Title: ABC transporter substrate-binding protein (PA3836), Pseudomonas aeruginosa [Q9HXG8]

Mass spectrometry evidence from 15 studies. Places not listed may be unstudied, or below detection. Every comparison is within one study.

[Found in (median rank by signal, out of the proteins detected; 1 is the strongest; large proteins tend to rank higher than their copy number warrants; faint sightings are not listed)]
* cultured cells  rank 390 of 3100 (8 studies, middle half 330 to 860)
* intracellular in epithelial cells (Pseudomonas aeruginosa with Homo sapiens)  rank 970 of 4200 (1 study)
* cultured cells (Pseudomonas aeruginosa with Pseudomonas phage phiKZ)  rank 1300 of 3000 (2 studies, 1000 to 1500)
* cultured cells (Pseudomonas aeruginosa with Pseudomonas phage WCHPA-P1)  rank 1700 of 3400 (1 study)

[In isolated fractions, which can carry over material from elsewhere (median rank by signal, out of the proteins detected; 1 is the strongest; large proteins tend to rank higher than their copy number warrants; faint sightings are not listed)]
* cultured cells, culture medium  rank 65 of 520 (2 studies, 12 to 120)
* cultured cells, extracellular vesicles  rank 420 of 1800 (1 study)
* cultured cells, soluble fraction  rank 590 of 2200 (1 study)

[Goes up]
* hydrogen peroxide (2 h) vs untreated 2 h control, in Pseudomonas aeruginosa clinical isolate LESB58 grown in cation-adjusted Mueller-Hinton broth: 1.7-fold (n=4)
* oxaborole-resistant mutant 5 vs wild type, in Pseudomonas aeruginosa cultured in LB medium to early stationary phase: 1.7-fold (n=4)
* oxaborole-resistant mutant 7 vs wild type, in Pseudomonas aeruginosa cultured in LB medium to early stationary phase: 1.6-fold (n=4)
* oxaborole-resistant mutant 10 vs wild type, in Pseudomonas aeruginosa cultured in LB medium to early stationary phase: 1.8-fold (n=4)
* oxaborole-resistant mutant 11 vs wild type, in Pseudomonas aeruginosa cultured in LB medium to early stationary phase: 1.8-fold (n=4)

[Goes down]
* aztreonam (4 h) vs untreated 4 h control, in Pseudomonas aeruginosa clinical isolate LESB58 grown in cation-adjusted Mueller-Hinton broth: 2.3-fold (n=4)
* piperacillin (4 h) vs untreated 4 h control, in Pseudomonas aeruginosa clinical isolate LESB58 grown in cation-adjusted Mueller-Hinton broth: 2.1-fold (n=4)